**alad (Delta-aminolevulinic acid dehydratase), Xenopus tropicalis**

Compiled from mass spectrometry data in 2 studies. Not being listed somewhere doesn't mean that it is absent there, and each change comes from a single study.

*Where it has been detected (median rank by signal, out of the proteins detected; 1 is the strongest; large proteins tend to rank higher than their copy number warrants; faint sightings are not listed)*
- toe tip with claw	rank 470 of 2100 (1 study)
- toe tip	rank 580 of 2300 (1 study)
- back skin	rank 1000 of 2100 (1 study)

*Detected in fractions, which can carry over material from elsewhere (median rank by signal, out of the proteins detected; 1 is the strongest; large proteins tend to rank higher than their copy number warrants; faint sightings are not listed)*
- skin, stratum corneum	rank 350 of 1200 (1 study)

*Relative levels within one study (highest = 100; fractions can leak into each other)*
- toe tip with claw 100, toe tip 82, back skin 21

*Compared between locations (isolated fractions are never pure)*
- Xenopus tropicalis; clawless outer toe tips vs back skin: 3.3-fold higher (n=3)
- Xenopus tropicalis; clawed inner toe tips vs back skin: 4.8-fold higher (n=3)